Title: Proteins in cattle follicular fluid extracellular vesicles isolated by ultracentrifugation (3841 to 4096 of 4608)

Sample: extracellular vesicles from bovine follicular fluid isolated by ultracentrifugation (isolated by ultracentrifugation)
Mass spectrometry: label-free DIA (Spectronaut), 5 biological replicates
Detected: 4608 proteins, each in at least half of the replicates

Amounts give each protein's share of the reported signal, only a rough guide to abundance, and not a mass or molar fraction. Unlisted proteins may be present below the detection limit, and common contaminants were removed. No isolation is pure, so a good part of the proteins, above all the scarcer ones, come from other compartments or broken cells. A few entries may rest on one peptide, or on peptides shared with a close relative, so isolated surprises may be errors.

PRKD3 (Serine/threonine-protein kinase): 9.4 ppm; ZFPL1 (Zinc finger protein-like 1): 9.4 ppm; RBBP5 (RB binding protein 5, histone lysine methyltransferase complex subunit): 9.4 ppm; ZNFX1 (Zinc finger NFX1-type containing 1): 9.4 ppm; DIMT1 (rRNA adenine N(6)-methyltransferase): 9.4 ppm; UHRF2 (E3 ubiquitin-protein ligase UHRF): 9.4 ppm, detected in 4 of 5; INTS1 (Integrator complex subunit 1): 9.3 ppm; FLRT2 (Fibronectin leucine rich transmembrane protein 2): 9.3 ppm, detected in 4 of 5; WDR82 (WD repeat domain 82): 9.3 ppm; RRAS2 (RAS related 2): 9.3 ppm; ALG9 (Mannosyltransferase): 9.3 ppm, detected in 4 of 5; TOP2A (DNA topoisomerase 2): 9.3 ppm; EEPD1 (Endonuclease/exonuclease/phosphatase family domain-containing protein 1): 9.3 ppm; NCK1 (Cytoplasmic protein): 9.3 ppm, detected in 3 of 5; BCAT2 (Branched-chain-amino-acid aminotransferase): 9.3 ppm; GALE (UDP-N-acetylglucosamine 4-epimerase): 9.2 ppm; CHUK (IkappaB kinase): 9.2 ppm; MGRN1 (E3 ubiquitin-protein ligase): 9.2 ppm, detected in 4 of 5; DNAJC9 (DnaJ heat shock protein family (Hsp40) member C9): 9.2 ppm.
MAP3K20 (Mitogen-activated protein kinase kinase kinase 20): 9.2 ppm; NCOA7 (Nuclear receptor coactivator 7): 9.2 ppm; RHOT1 (Mitochondrial Rho GTPase): 9.2 ppm; RMC1 (Regulator of MON1-CCZ1): 9.2 ppm; ACSL1 (Long-chain-fatty-acid--CoA ligase): 9.2 ppm; PLEKHD1 (Pleckstrin homology and coiled-coil domain containing D1): 9.2 ppm; ITPKB (Kinase): 9.2 ppm; TSC22D1 (TSC22 domain family member 1): 9.2 ppm; DNMT1 (DNA (cytosine-5)-methyltransferase): 9.2 ppm; MYO1E (Myosin IE): 9.2 ppm; DDR1 (receptor protein-tyrosine kinase): 9.2 ppm; ERLEC1 (Endoplasmic reticulum lectin): 9.2 ppm, detected in 4 of 5; RNF214 (Ring finger protein 214): 9.2 ppm; AAR2 (Protein AAR2 homolog): 9.2 ppm, detected in 4 of 5; WDR36 (WD repeat domain 36): 9.2 ppm, detected in 4 of 5; COL15A1 (Collagen type XV alpha 1 chain): 9.1 ppm; EPS15 (Epidermal growth factor receptor pathway substrate 15): 9.1 ppm; TBC1D10B (TBC1 domain family member 10B): 9.1 ppm; LTV1 (Protein LTV1 homolog): 9.1 ppm, detected in 3 of 5.
MED23 (Mediator of RNA polymerase II transcription subunit 23): 9.1 ppm; NUDCD1 (NudC domain-containing protein 1): 9.1 ppm; DHX8 (RNA helicase): 9.1 ppm; IMP3 (IMP U3 small nucleolar ribonucleoprotein 3): 9.1 ppm; NNT (proton-translocating NAD(P)(+) transhydrogenase): 9.1 ppm; S100A14 (S100 calcium binding protein A14): 9.1 ppm; PKP1 (Plakophilin 1): 9.1 ppm, detected in 4 of 5; CDKN2AIP (CDKN2A interacting protein): 9.1 ppm; TNFRSF6B (TNF receptor superfamily member 6b): 9.1 ppm; CLGN (Calmegin): 9 ppm; CCDC97 (Coiled-coil domain containing 97): 9 ppm, detected in 3 of 5; ZNF629 (Zinc finger protein 629): 9 ppm, detected in 4 of 5; ATG13 (Autophagy-related protein 13): 9 ppm, detected in 4 of 5; ZC2HC1A (Zinc finger C2HC-type containing 1A): 9 ppm; BRAT1 (BRCA1 associated ATM activator 1): 9 ppm; ANTXR1 (ANTXR cell adhesion molecule 1): 9 ppm; GTF2F2 (General transcription factor IIF subunit 2): 9 ppm; FGFRL1 (Fibroblast growth factor receptor like 1): 9 ppm, detected in 4 of 5; SMARCD2 (SWI/SNF related, matrix associated, actin dependent regulator of chromatin, subfamily d, member 2): 9 ppm.
PPP2CB (Serine/threonine-protein phosphatase): 9 ppm; XPC (XPC complex subunit, DNA damage recognition and repair factor): 9 ppm; USP34 (ubiquitinyl hydrolase 1): 9 ppm; CRMP1 (Collapsin response mediator protein 1): 9 ppm; LOC113885453 (Mannose-binding protein A-like): 9 ppm; NMT2 (Glycylpeptide N-tetradecanoyltransferase): 9 ppm; TBL2 (Transducin beta like 2): 9 ppm; HDGF (Heparin binding growth factor): 8.9 ppm; RIPK2 (Receptor-interacting serine/threonine-protein kinase 2): 8.9 ppm; ARHGEF39 (Rho guanine nucleotide exchange factor 39): 8.9 ppm, detected in 3 of 5; MADD (MAP kinase-activating death domain protein): 8.9 ppm; RABGAP1L (RAB GTPase activating protein 1 like): 8.9 ppm; NOTCH2 (Notch receptor 2): 8.9 ppm; ITFG1 (Integrin alpha FG-GAP repeat containing 1): 8.9 ppm; JADE3 (Jade family PHD finger 3): 8.9 ppm, detected in 4 of 5; TBC1D22B (TBC1 domain family member 22B): 8.9 ppm, detected in 4 of 5; CUL9 (Cullin 9): 8.9 ppm; ABHD12 (Abhydrolase domain containing 12): 8.9 ppm; CLCN3 (Chloride channel protein): 8.9 ppm, detected in 4 of 5.
ACSS2 (propionate--CoA ligase): 8.9 ppm; FBP1 (fructose-bisphosphatase): 8.9 ppm; CDK19 (Cyclin dependent kinase 19): 8.9 ppm; RXRA (Retinoic acid receptor RXR): 8.9 ppm; LOC113881268 (Serpin B6): 8.9 ppm; RFX5 (Regulatory factor X5): 8.9 ppm; EMB (Embigin): 8.9 ppm; ALG14 (ALG14 UDP-N-acetylglucosaminyltransferase subunit): 8.9 ppm, detected in 3 of 5; NEU1 (exo-alpha-sialidase): 8.8 ppm; TAF8 (Transcription initiation factor TFIID subunit 8): 8.8 ppm, detected in 4 of 5; XYLT2 (protein xylosyltransferase): 8.8 ppm; ADAMTSL2 (ADAMTS like 2): 8.8 ppm, detected in 3 of 5; ACAA1 (Acetyl-CoA acyltransferase 1): 8.8 ppm; SSC5D (Scavenger receptor cysteine rich family member with 5 domains): 8.8 ppm, detected in 3 of 5; VAMP2 (Vesicle associated membrane protein 2): 8.8 ppm, detected in 3 of 5; TRADD (Tumor necrosis factor receptor type 1-associated DEATH domain protein): 8.8 ppm; SPHK2 (Sphingosine kinase 2): 8.8 ppm; RBM15B (RNA binding motif protein 15B): 8.7 ppm, detected in 3 of 5; DUSP23 (Dual specificity phosphatase 23): 8.7 ppm, detected in 4 of 5.
TMEM50A (Transmembrane protein 50A): 8.7 ppm; PSME3IP1 (Proteasome activator subunit 3 interacting protein 1): 8.7 ppm; POLA1 (DNA polymerase): 8.7 ppm; FAM172A (Family with sequence similarity 172 member A): 8.7 ppm, detected in 3 of 5; ASRGL1 (Isoaspartyl peptidase/L-asparaginase): 8.7 ppm; PRMT3 (Protein arginine methyltransferase 3): 8.7 ppm, detected in 4 of 5; ZC3HC1 (Zinc finger C3HC-type containing 1): 8.6 ppm; ELMO3 (Engulfment and cell motility 3): 8.6 ppm; ATP6V0A2 (V-type proton ATPase subunit a): 8.6 ppm; LOC113898549 (UL16-binding protein 3-like): 8.6 ppm; DDX50 (RNA helicase): 8.6 ppm, detected in 4 of 5; HSPBP1 (HSPA (Hsp70) binding protein 1): 8.6 ppm; A0A4W2H7P8 (Nucleosome assembly protein 1 like 1): 8.6 ppm; STOML1 (Stomatin like 1): 8.6 ppm, detected in 3 of 5; MAP4K5 (Mitogen-activated protein kinase kinase kinase kinase 5): 8.6 ppm; ZMPSTE24 (CAAX prenyl protease): 8.6 ppm; RRAGD (Ras-related GTP-binding protein): 8.6 ppm; TRNT1 (tRNA nucleotidyl transferase 1): 8.6 ppm; SBF2 (SET binding factor 2): 8.6 ppm.
GFPT2 (glutamine--fructose-6-phosphate transaminase (isomerizing)): 8.6 ppm, detected in 4 of 5; TJP2 (Tight junction protein 2): 8.5 ppm, detected in 4 of 5; ZMYM2 (Zinc finger MYM-type containing 2): 8.5 ppm, detected in 4 of 5; PPP6R1 (Protein phosphatase 6 regulatory subunit 1): 8.5 ppm; SLTM (SAFB like transcription modulator): 8.5 ppm; S100A16 (Protein S100): 8.5 ppm; KATNB1 (Katanin p80 WD40 repeat-containing subunit B1): 8.5 ppm; RABGEF1 (RAB guanine nucleotide exchange factor 1): 8.5 ppm; FNDC3B (Fibronectin type III domain containing 3B): 8.5 ppm; GRIPAP1 (GRIP1 associated protein 1): 8.5 ppm; HSD17B4 (Hydroxysteroid 17-beta dehydrogenase 4): 8.5 ppm; CPPED1 (Serine/threonine-protein phosphatase CPPED1): 8.5 ppm; PHB2 (Prohibitin): 8.5 ppm; SOAT1 (O-acyltransferase): 8.5 ppm; THSD7A (Thrombospondin type 1 domain containing 7A): 8.5 ppm; TUT7 (RNA uridylyltransferase): 8.5 ppm; ME2 (Malic enzyme): 8.5 ppm, detected in 3 of 5; LOXL2 (Lysyl oxidase like 2): 8.5 ppm; PDLIM3 (PDZ and LIM domain 3): 8.5 ppm, detected in 3 of 5.
FAM193A (Family with sequence similarity 193 member A): 8.4 ppm; C1orf109 (Chromosome 3 C1orf109 homolog): 8.4 ppm; MAP3K7 (Mitogen-activated protein kinase kinase kinase 7): 8.4 ppm; NOB1 (RNA-binding protein NOB1): 8.4 ppm; ELAC1 (ElaC ribonuclease Z 1): 8.4 ppm, detected in 4 of 5; TRIP11 (Thyroid hormone receptor interactor 11): 8.4 ppm; TBC1D13 (TBC1 domain family member 13): 8.4 ppm; XPO6 (Exportin 6): 8.4 ppm, detected in 4 of 5; GOLGA5 (Golgin subfamily A member 5): 8.4 ppm; SEPTIN5 (Septin): 8.4 ppm; RAB27B (small monomeric GTPase): 8.4 ppm; SNX29 (Sorting nexin 29): 8.4 ppm; RAB2B (RAB2B, member RAS oncogene family): 8.4 ppm; NELFE (Negative elongation factor E): 8.4 ppm; PPM1E (Protein phosphatase, Mg2+/Mn2+ dependent 1E): 8.4 ppm, detected in 4 of 5; WDR6 (WD repeat domain 6): 8.4 ppm; DCX (Doublecortin): 8.3 ppm; LOC113877709 (E3 ubiquitin-protein ligase RNF213-like): 8.3 ppm; BTAF1 (B-TFIID TATA-box binding protein associated factor 1): 8.3 ppm.
SLC35E1 (Solute carrier family 35 member E1): 8.3 ppm; TEX30 (Testis expressed 30): 8.3 ppm; CEP41 (Centrosomal protein 41): 8.3 ppm, detected in 4 of 5; MEX3B (Mex-3 RNA binding family member B): 8.3 ppm; TP53BP2 (Tumor protein p53 binding protein 2): 8.2 ppm; EPN1 (Epsin 1): 8.2 ppm; P4HA1 (procollagen-proline 4-dioxygenase): 8.2 ppm, detected in 3 of 5; NOBOX (Thiamine pyrophosphokinase): 8.2 ppm; PDHA2 (Pyruvate dehydrogenase E1 component subunit alpha): 8.2 ppm, detected in 4 of 5; STX2 (Syntaxin 2): 8.2 ppm, detected in 4 of 5; IL4I1 (Interleukin 4 induced 1): 8.2 ppm; MARVELD2 (MARVEL domain containing 2): 8.2 ppm; NFKB1 (Nuclear factor NF-kappa-B p105 subunit): 8.2 ppm; GP2 (Glycoprotein 2): 8.2 ppm, detected in 4 of 5; OGFOD3 (2-oxoglutarate and iron dependent oxygenase domain containing 3): 8.2 ppm; SLC23A2 (Solute carrier family 23 member 2): 8.2 ppm; SUPT4H1 (SPT4 homolog, DSIF elongation factor subunit): 8.2 ppm; BMI1 (COMM domain-containing protein 3): 8.1 ppm; RAD51C (RAD51 paralog C): 8.1 ppm.
BAAT (Bile acid-CoA:amino acid N-acyltransferase): 8.1 ppm; NUP62 (Nucleoporin 62): 8.1 ppm; PRKAA2 (5'-AMP-activated protein kinase catalytic subunit alpha-2): 8.1 ppm, detected in 3 of 5; NOTCH3 (Notch receptor 3): 8.1 ppm, detected in 4 of 5; PCDH7 (Protocadherin 7): 8.1 ppm, detected in 4 of 5; ACAT1 (Acetyl-CoA acetyltransferase 1): 8.1 ppm; DDRGK1 (DDRGK domain-containing protein 1): 8.1 ppm, detected in 4 of 5; TOMM34 (Translocase of outer mitochondrial membrane 34): 8.1 ppm; POLB (DNA polymerase): 8.1 ppm; LSR (Lipolysis stimulated lipoprotein receptor): 8 ppm; LRRC8D (Leucine rich repeat containing 8 VRAC subunit D): 8 ppm; EHMT1 (Euchromatic histone lysine methyltransferase 1): 8 ppm, detected in 3 of 5; ZNF358 (Zinc finger protein 358): 8 ppm; PPP1R12A (Protein phosphatase 1 regulatory subunit): 8 ppm; PHF6 (PHD finger protein 6): 8 ppm; KLHL22 (Kelch like family member 22): 8 ppm; HECTD4 (HECT domain E3 ubiquitin protein ligase 4): 8 ppm; TRRAP (Transformation/transcription domain associated protein): 8 ppm; ERI3 (ERI1 exoribonuclease family member 3): 8 ppm.
UFM1 (Ubiquitin-fold modifier 1): 8 ppm; NAMPT (Nicotinamide phosphoribosyltransferase): 8 ppm; SNX8 (Sorting nexin 8): 8 ppm, detected in 4 of 5; QTRT2 (Queuine tRNA-ribosyltransferase accessory subunit 2): 8 ppm; LIMA1 (LIM domain and actin binding 1): 8 ppm; TMTC3 (dolichyl-phosphate-mannose--protein mannosyltransferase): 8 ppm, detected in 3 of 5; BPNT1 (3'(2'), 5'-bisphosphate nucleotidase 1): 7.9 ppm, detected in 3 of 5; UBA7 (Ubiquitin like modifier activating enzyme 7): 7.9 ppm; CAPN5 (Calpain 5): 7.9 ppm, detected in 4 of 5; RPL22L1 (Ribosomal protein L22 like 1): 7.9 ppm; RFX2 (RAN binding protein 3): 7.9 ppm; KPNA4 (Importin subunit alpha): 7.9 ppm; PCSK5 (Proprotein convertase subtilisin/kexin type 5): 7.9 ppm; GGCT (gamma-glutamylcyclotransferase): 7.9 ppm, detected in 3 of 5; COMT (Catechol O-methyltransferase): 7.9 ppm, detected in 3 of 5; RTL8C (Retrotransposon Gag like 8C): 7.9 ppm; C12orf29 (RNA ligase 1): 7.9 ppm, detected in 4 of 5; RAPH1 (Ras association (RalGDS/AF-6) and pleckstrin homology domains 1): 7.9 ppm; VAMP5 (Vesicle associated membrane protein 5): 7.9 ppm, detected in 4 of 5.
PIP5K1A (Phosphatidylinositol-4-phosphate 5-kinase type 1 alpha): 7.9 ppm; VSIR (V-set immunoregulatory receptor): 7.9 ppm, detected in 3 of 5; PITPNB (Phosphatidylinositol transfer protein beta): 7.8 ppm, detected in 4 of 5; ARIH2 (RBR-type E3 ubiquitin transferase): 7.8 ppm; DLG3 (Discs large MAGUK scaffold protein 3): 7.8 ppm, detected in 4 of 5; SEC63 (SEC63 homolog, protein translocation regulator): 7.8 ppm; LDAH (Lipid droplet-associated hydrolase): 7.8 ppm; NOP16 (Nucleolar protein 16): 7.8 ppm; GTF2A1 (General transcription factor IIA subunit 1): 7.8 ppm, detected in 4 of 5; MAP7D3 (MAP7 domain containing 3): 7.8 ppm; NUFIP2 (Nuclear FMR1 interacting protein 2): 7.8 ppm; CIP2A (Cell proliferation regulating inhibitor of protein phosphatase 2A): 7.8 ppm; ANKRD17 (Ankyrin repeat domain 17): 7.8 ppm; SMAD1 (Mothers against decapentaplegic homolog): 7.8 ppm; AKR1B10 (Aldo-keto reductase family 1 member B10): 7.8 ppm; PIAS2 (Protein inhibitor of activated STAT 2): 7.7 ppm; RCOR3 (REST corepressor 3): 7.7 ppm; STK10 (non-specific serine/threonine protein kinase): 7.7 ppm, detected in 3 of 5; ANKRD50 (Ankyrin repeat domain 50): 7.7 ppm, detected in 3 of 5.
BMPR2 (receptor protein serine/threonine kinase): 7.7 ppm; OPTN (Optineurin): 7.7 ppm; KPNA3 (Importin subunit alpha): 7.7 ppm; NUDT12 (NAD-capped RNA hydrolase NUDT12): 7.7 ppm; KRIT1 (KRIT1 ankyrin repeat containing): 7.7 ppm; KRR1 (KRR1 small subunit processome component): 7.7 ppm; SEMA4C (Semaphorin 4C): 7.7 ppm, detected in 4 of 5; TBC1D8B (TBC1 domain family member 8B): 7.6 ppm; DERL2 (Derlin): 7.6 ppm, detected in 3 of 5; VIRMA (Vir like m6A methyltransferase associated): 7.6 ppm, detected in 4 of 5; SIK3 (non-specific serine/threonine protein kinase): 7.6 ppm; EMC7 (ER membrane protein complex subunit 7): 7.6 ppm, detected in 3 of 5; AAMDC (Adipogenesis associated Mth938 domain containing): 7.6 ppm; DLGAP5 (DLG associated protein 5): 7.6 ppm, detected in 4 of 5; SFRP2 (Secreted frizzled related protein 2): 7.6 ppm, detected in 4 of 5; SLC39A9 (Zinc transporter ZIP9): 7.6 ppm; POFUT1 (GDP-fucose protein O-fucosyltransferase 1): 7.6 ppm; PIK3IP1 (Phosphoinositide-3-kinase interacting protein 1): 7.6 ppm; GLTP (Glycolipid transfer protein): 7.5 ppm, detected in 4 of 5.
MECP2 (Methyl-CpG-binding protein 2): 7.5 ppm; MED11 (Mediator of RNA polymerase II transcription subunit 11): 7.5 ppm, detected in 3 of 5; BTC (Betacellulin): 7.5 ppm, detected in 4 of 5; MPDZ (Multiple PDZ domain crumbs cell polarity complex component): 7.5 ppm; FOXO1 (Forkhead box protein O1): 7.5 ppm; UBR2 (E3 ubiquitin-protein ligase): 7.5 ppm, detected in 3 of 5; VPS37A (VPS37A subunit of ESCRT-I): 7.4 ppm, detected in 4 of 5; PNPLA2 (Patatin like phospholipase domain containing 2): 7.4 ppm, detected in 4 of 5; SPTLC1 (Serine palmitoyltransferase long chain base subunit 1): 7.4 ppm, detected in 4 of 5.